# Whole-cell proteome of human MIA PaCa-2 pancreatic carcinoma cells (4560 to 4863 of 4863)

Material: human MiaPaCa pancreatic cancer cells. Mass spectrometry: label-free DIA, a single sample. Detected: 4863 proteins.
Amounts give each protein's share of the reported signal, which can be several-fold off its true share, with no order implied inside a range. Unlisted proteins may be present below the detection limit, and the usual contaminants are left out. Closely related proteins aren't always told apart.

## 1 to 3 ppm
- Acyl-CoA-binding domain-containing protein 7 (ACBD7)
- AMP deaminase 3 (AMPD3)
- Anoctamin-10 (ANO10)
- Rho GTPase-activating protein 18 (ARHGAP18)
- ADP-ribosylation factor-like protein 6-interacting protein 4 (ARL6IP4)
- Acid ceramidase (ASAH1)
- Aurora kinase A (AURKA)
- Beta-1,4-galactosyltransferase 1 (B4GALT1)
- Beclin-1 (BECN1)
- Bridge-like lipid transfer protein family member 3A (BLTP3A)
- Bromodomain-containing protein 3 (BRD3)
- Uncharacterized protein C3orf38 (C3orf38)
- Calcium/calmodulin-dependent protein kinase type 1D (CAMK1D)
- Tumor necrosis factor receptor superfamily member 5 (CD40)
- Cell division control protein 45 homolog (CDC45)
- Cyclin-dependent kinase 6 (CDK6)
- Threonylcarbamoyladenosine tRNA methylthiotransferase (CDKAL1)
- Cyclin-dependent kinase 4 inhibitor B (CDKN2B)
- Chromodomain Y-like protein (CDYL)
- Chromosome transmission fidelity protein 18 homolog (CHTF18)
- Claudin-3 (CLDN3)
- Citramalyl-CoA lyase, mitochondrial (CLYBL)
- Cx9C motif-containing protein 4 (CMC4)
- Calponin-1 (CNN1)
- Protein canopy homolog 4 (CNPY4)
- Coilin (COIL)
- Collagen alpha-2(IV) chain (COL4A2)
- Beta-catenin-interacting protein 1 (CTNNBIP1)
- Diacylglycerol lipase-beta (DAGLB)
- Death-associated protein kinase 3 (DAPK3)
- Discoidin domain-containing receptor 2 (DDR2)
- Diacylglycerol kinase alpha (DGKA)
- Dystrophin (DMD)
- Zinc finger protein ubi-d4 (DPF2)
- Protein C-mannosyl-transferase DPY19L1 (DPY19L1)
- Beta-enolase (ENO3)
- Band 4.1-like protein 3 (EPB41L3)
- Epoxide hydrolase 4 (EPHX4)
- Coagulation factor XI (F11)
- Junctional adhesion molecule A (F11R)
- Protein FAM177A1 (FAM177A1)
- Protein FAM210A (FAM210A)
- Fanconi anemia group D2 protein (FANCD2)
- F-box/LRR-repeat protein 18 (FBXL18)
- F-box/LRR-repeat protein 20 (FBXL20)
- F-box only protein 6 (FBXO6)
- Protein farnesyltransferase subunit beta (FNTB)
- Fos-related antigen 2 (FOSL2)
- Follistatin-related protein 1 (FSTL1)
- Sodium/potassium-transporting ATPase subunit gamma (FXYD2)
- Glutamyl-tRNA(Gln) amidotransferase subunit C, mitochondrial (GATC)
- Intron Large complex component GCFC2 (GCFC2)
- GH3 domain-containing protein (GHDC)
- Guanine nucleotide-binding protein G(i) subunit alpha-1 (GNAI1)
- Protein GOLM2 (GOLM2)
- Golgi SNAP receptor complex member 2 (GOSR2)
- PTB domain-containing engulfment adapter protein 1 (GULP1)
- HLA class II histocompatibility antigen, DR alpha chain (HLA-DRA)
- 4-hydroxyphenylpyruvate dioxygenase (HPD)
- Heat shock factor protein 1 (HSF1)
- Inhibitor of nuclear factor kappa-B kinase subunit beta (IKBKB)
- Inositol polyphosphate 1-phosphatase (INPP1)
- Integrator complex subunit 2 (INTS2)
- Interleukin-1 receptor-associated kinase 1 (IRAK1)
- Sickle tail protein homolog (KIAA1217)
- Kinesin-like protein KIF22 (KIF22)
- Inner nuclear membrane protein Man1 (LEMD3)
- Galectin-4 (LGALS4)
- LIM and calponin homology domains-containing protein 1 (LIMCH1)
- Protein LRATD2 (LRATD2)
- Volume-regulated anion channel subunit LRRC8A (LRRC8A)
- LysM and putative peptidoglycan-binding domain-containing protein 2 (LYSMD2)
- Leucine zipper transcription factor-like protein 1 (LZTFL1)
- Alpha-mannosidase 2C1 (MAN2C1)
- Ensconsin (MAP7)
- Mitogen-activated protein kinase 13 (MAPK13)
- Myelin basic protein (MBP)
- tRNA N(3)-cytidine methyltransferase METTL2B (METTL2B)
- Mitotic deacetylase-associated SANT domain protein (MIDEAS)
- Mesoderm induction early response protein 1 (MIER1)
- Multiple inositol polyphosphate phosphatase 1 (MINPP1)
- CDK-activating kinase assembly factor MAT1 (MNAT1)
- Mesothelin (MSLN)
- Myotubularin (MTM1)
- Phosphatidylinositol-3,5-bisphosphate 3-phosphatase MTMR14 (MTMR14)
- ATP-dependent (S)-NAD(P)H-hydrate dehydratase (NAXD)
- Adaptin ear-binding coat-associated protein 1 (NECAP1)
- Nectin-3 (NECTIN3)
- E3 ubiquitin-protein ligase NEDD4-like (NEDD4L)
- Magnesium transporter NIPA1 (NIPA1)
- Nucleoside diphosphate kinase 6 (NME6)
- BOS complex subunit NOMO1 (NOMO1)
- Neurogenic locus notch homolog protein 2 (NOTCH2)
- Neuropilin-2 (NRP2)
- E3 SUMO-protein ligase NSE2 (NSMCE2)
- Iron-sulfur cluster transfer protein NUBPL (NUBPL)
- Oxysterol-binding protein-related protein 5 (OSBPL5)
- PABIR family member 2 (PABIR2)
- Protein PALS1 (PALS1)
- Pantothenate kinase 2, mitochondrial (PANK2)
- Partitioning defective 6 homolog beta (PARD6B)
- Protein mono-ADP-ribosyltransferase PARP9 (PARP9)
- 6-phosphofructo-2-kinase/fructose-2,6-bisphosphatase 4 (PFKFB4)
- Phosphatase and actin regulator 4 (PHACTR4)
- Phosphorylase b kinase regulatory subunit alpha, skeletal muscle isoform (PHKA1)
- 5-phosphohydroxy-L-lysine phospho-lyase (PHYKPL)
- E3 ubiquitin-protein ligase Praja-2 (PJA2)
- Protein O-glucosyltransferase 1 (POGLUT1)
- DNA-directed RNA polymerase II subunit GRINL1A, isoforms 4/5 (POLR2M)
- DNA-directed RNA polymerase III subunit RPC3 (POLR3C)
- Protoporphyrinogen oxidase (PPOX)
- DNA primase large subunit (PRIM2)
- Tyrosine-protein phosphatase non-receptor type 2 (PTPN2)
- Tyrosine-protein phosphatase non-receptor type 6 (PTPN6)
- RAF proto-oncogene serine/threonine-protein kinase (RAF1)
- RB1-inducible coiled-coil protein 1 (RB1CC1)
- RNA-binding protein 4B (RBM4B)
- Regulation of nuclear pre-mRNA domain-containing protein 2 (RPRD2)
- Sciellin (SCEL)
- Scinderin (SCIN)
- Serine dehydratase-like (SDSL)
- Protein adenylyltransferase SelO, mitochondrial (SELENOO)
- Thioredoxin reductase-like selenoprotein T (SELENOT)
- Histone-lysine N-methyltransferase SETD1A (SETD1A)
- Sodium-dependent phosphate transporter 2 (SLC20A2)
- Mothers against decapentaplegic homolog 2 (SMAD2)
- Stromal membrane-associated protein 2 (SMAP2)
- Serine/threonine-protein kinase SMG1 (SMG1)
- Kunitz-type protease inhibitor 2 (SPINT2)
- Squalene monooxygenase (SQLE)
- S1 RNA-binding domain-containing protein 1 (SRBD1)
- Signal transducing adapter molecule 2 (STAM2)
- Starch-binding domain-containing protein 1 (STBD1)
- TBC1 domain family member 4 (TBC1D4)
- Mitochondrial import inner membrane translocase subunit Tim10 B (TIMM10B)
- Tight junction-associated protein 1 (TJAP1)
- Protein TMED8 (TMED8)
- Transmembrane protein 115 (TMEM115)
- Transmembrane protein 164 (TMEM164)
- Tensin-4 (TNS4)
- Torsin-3A (TOR3A)
- Trophoblast glycoprotein (TPBG)
- Tripartite motif-containing protein 29 (TRIM29)
- E3 ubiquitin-protein ligase TRIM32 (TRIM32)
- Tripartite motif-containing protein 5 (TRIM5)
- Activating signal cointegrator 1 (TRIP4)
- Tuberin (TSC2)
- Tetratricopeptide repeat protein 5 (TTC5)
- Vacuole membrane protein 1 (VMP1)
- Zinc finger and BTB domain-containing protein 7A (ZBTB7A)
- Zinc finger HIT domain-containing protein 2 (ZNHIT2)

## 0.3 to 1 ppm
- Monoacylglycerol lipase ABHD6 (ABHD6)
- ATPase family gene 2 protein homolog B (AFG2B)
- 5-aminolevulinate synthase, non-specific, mitochondrial (ALAS1)
- Dol-P-Glc:Glc(2)Man(9)GlcNAc(2)-PP-Dol alpha-1,2-glucosyltransferase (ALG10)
- Ankyrin repeat domain-containing protein 13A (ANKRD13A)
- AP-1 complex subunit mu-2 (AP1M2)
- AP-1 complex subunit sigma-3 (AP1S3)
- ADP-ribosylation factor-related protein 1 (ARFRP1)
- Rho GTPase-activating protein 29 (ARHGAP29)
- Rho GTPase-activating protein 45 (ARHGAP45)
- Rho guanine nucleotide exchange factor 10-like protein (ARHGEF10L)
- Phospholipid-transporting ATPase IF (ATP11B)
- Phospholipid-transporting ATPase IC (ATP8B1)
- Probable phospholipid-transporting ATPase IIA (ATP9A)
- Beta-1,3-galactosyltransferase 6 (B3GALT6)
- Beta-1,3-glucosyltransferase (B3GLCT)
- Polycomb complex protein BMI-1 (BMI1)
- Uncharacterized protein C6orf132 (C6orf132)
- F-actin-uncapping protein LRRC16A (CARMIL1)
- CCN family member 1 (CCN1)
- Calcium and integrin-binding protein 1 (CIB1)
- Metal transporter CNNM3 (CNNM3)
- Collagen alpha-1(IV) chain (COL4A1)
- Carbamoyl-phosphate synthase [ammonia], mitochondrial (CPS1)
- C-X-C motif chemokine 5 (CXCL5)
- Transmembrane ascorbate-dependent reductase CYB561 (CYB561)
- D-glutamate cyclase, mitochondrial (DGLUCY)
- DnaJ homolog subfamily B member 14 (DNAJB14)
- Dynamin-1 (DNM1)
- Dedicator of cytokinesis protein 6 (DOCK6)
- Probable E3 ubiquitin-protein ligase DTX2 (DTX2)
- Dual specificity protein phosphatase 23 (DUSP23)
- Endonuclease/exonuclease/phosphatase family domain-containing protein 1 (EEPD1)
- ETS-related transcription factor Elf-1 (ELF1)
- ETS-related transcription factor Elf-3 (ELF3)
- Engulfment and cell motility protein 3 (ELMO3)
- Exonuclease 3'-5' domain-containing protein 2 (EXD2)
- Acyl-CoA 6-desaturase (FADS2)
- Protein FAM133A (FAM133A)
- Fos-related antigen 1 (FOSL1)
- Folylpolyglutamate synthase, mitochondrial (FPGS)
- FERM domain-containing protein 8 (FRMD8)
- Polypeptide N-acetylgalactosaminyltransferase 1 (GALNT1)
- Polypeptide N-acetylgalactosaminyltransferase 4 (GALNT4)
- Gamma-glutamylaminecyclotransferase (GGACT)
- Guanine nucleotide-binding protein G(q) subunit alpha (GNAQ)
- Guanine nucleotide-binding protein G(I)/G(S)/G(O) subunit gamma-4 (GNG4)
- Gasdermin-D (GSDMD)
- Histone H1.2 (H1-2)
- HEAT repeat-containing protein 6 (HEATR6)
- HLA class I histocompatibility antigen, alpha chain E (HLA-E)
- BLOC-2 complex member HPS6 (HPS6)
- Basement membrane-specific heparan sulfate proteoglycan core protein (HSPG2)
- Islet cell autoantigen 1 (ICA1)
- Insulin-like growth factor 1 receptor (IGF1R)
- Iron-responsive element-binding protein 2 (IREB2)
- Inositol 1,4,5-trisphosphate-gated calcium channel ITPR2 (ITPR2)
- Inositol 1,4,5-trisphosphate receptor-interacting protein (ITPRIP)
- Katanin p60 ATPase-containing subunit A1 (KATNA1)
- Lysine-specific demethylase 2A (KDM2A)
- Kinesin light chain 4 (KLC4)
- Laminin subunit beta-3 (LAMB3)
- Leucine carboxyl methyltransferase 1 (LCMT1)
- Low density lipoprotein receptor adapter protein 1 (LDLRAP1)
- Galectin-9B (LGALS9B)
- G-protein coupled receptor-associated protein LMBRD2 (LMBRD2)
- LIM and cysteine-rich domains protein 1 (LMCD1)
- Lymphocyte antigen 75 (LY75)
- Lysozyme C (LYZ)
- Endoplasmic reticulum mannosyl-oligosaccharide 1,2-alpha-mannosidase (MAN1B1)
- Methyltransferase-like 26 (METTL26)
- Monoglyceride lipase (MGLL)
- [F-actin]-monooxygenase MICAL2 (MICAL2)
- Protein AF1q (MLLT11)
- Methylmalonic aciduria type A protein, mitochondrial (MMAA)
- Neprilysin (MME)
- 55 kDa erythrocyte membrane protein (MPP1)
- MRG/MORF4L-binding protein (MRGBP)
- Methionine synthase (MTR)
- Condensin-2 complex subunit G2 (NCAPG2)
- Nuclear receptor corepressor 2 (NCOR2)
- Nebulette (NEBL)
- Serine/threonine-protein kinase Nek6 (NEK6)
- Neurofibromin (NF1)
- NF-kappa-B inhibitor beta (NFKBIB)
- Nucleoside diphosphate kinase homolog 7 (NME7)
- ORM1-like protein 2 (ORMDL2)
- Osteoclast-stimulating factor 1 (OSTF1)
- P2X purinoceptor 4 (P2RX4)
- PCNA-associated factor (PCLAF)
- Retrotransposon-derived protein PEG10 (PEG10)
- Glucose 1,6-bisphosphate synthase (PGM2L1)
- Polyhomeotic-like protein 3 (PHC3)
- Type 1 phosphatidylinositol 4,5-bisphosphate 4-phosphatase (PIP4P1)
- 1-phosphatidylinositol 4,5-bisphosphate phosphodiesterase delta-3 (PLCD3)
- Pleckstrin-2 (PLEK2)
- Pleckstrin homology domain-containing family F member 2 (PLEKHF2)
- Pleckstrin homology domain-containing family G member 3 (PLEKHG3)
- Serine/threonine-protein kinase PLK1 (PLK1)
- DNA-directed RNA polymerase III subunit RPC5 (POLR3E)
- Protein phosphatase 1 regulatory subunit 12C (PPP1R12C)
- RelA-associated inhibitor (PPP1R13L)
- Prostaglandin F2 receptor negative regulator (PTGFRN)
- 6-pyruvoyl tetrahydrobiopterin synthase (PTS)
- Ras-related protein Rab-27A (RAB27A)
- Ras-related protein Rab-9B (RAB9B)
- Ras GTPase-activating protein 4B (RASA4B)
- RNA-binding protein 6 (RBM6)
- Rhophilin-2 (RHPN2)
- Rapamycin-insensitive companion of mTOR (RICTOR)
- Ribonuclease T2 (RNASET2)
- Ribosomal protein S6 kinase alpha-5 (RPS6KA5)
- Ribonucleoside-diphosphate reductase subunit M2 B (RRM2B)
- Protein RUFY3 (RUFY3)
- Protein salvador homolog 1 (SAV1)
- Syndecan-1 (SDC1)
- Selenoprotein H (SELENOH)
- Semaphorin-4B (SEMA4B)
- Semaphorin-7A (SEMA7A)
- SH3 domain-binding protein 4 (SH3BP4)
- Superkiller complex protein 2 (SKIC2)
- Superkiller complex protein 3 (SKIC3)
- Sodium-dependent phosphate transporter 1 (SLC20A1)
- Sortilin (SORT1)
- Spermatogenesis-associated protein 20 (SPATA20)
- START domain-containing protein 10 (STARD10)
- STARD3 N-terminal-like protein (STARD3NL)
- Syntaxin-3 (STX3)
- Syntaxin-binding protein 2 (STXBP2)
- Sulfotransferase 1A1 (SULT1A1)
- Formylglycine-generating enzyme (SUMF1)
- Synaptojanin-2 (SYNJ2)
- Transcription elongation factor A protein-like 1 (TCEAL1)
- Tudor domain-containing protein 7 (TDRD7)
- Transforming growth factor beta-1-induced transcript 1 protein (TGFB1I1)
- TIMELESS-interacting protein (TIPIN)
- Tight junction protein ZO-3 (TJP3)
- Serine/threonine-protein kinase tousled-like 2 (TLK2)
- E3 ubiquitin-protein ligase TRIM22 (TRIM22)
- Transient receptor potential cation channel subfamily M member 4 (TRPM4)
- Tetraspanin-1 (TSPAN1)
- Tetraspanin-14 (TSPAN14)
- Tetraspanin-6 (TSPAN6)
- Protein tweety homolog 3 (TTYH3)
- Terminal uridylyltransferase 7 (TUT7)
- Ubiquitin carboxyl-terminal hydrolase 16 (USP16)
- Vesicle-associated membrane protein 4 (VAMP4)
- Proto-oncogene vav (VAV1)
- Vacuolar protein sorting-associated protein 26C (VPS26C)
- Protein wntless homolog (WLS)
- Zinc finger protein 281 (ZNF281)

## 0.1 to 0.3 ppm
- Cadherin-2 (CDH2)
- GRAM domain-containing protein 2B (GRAMD2B)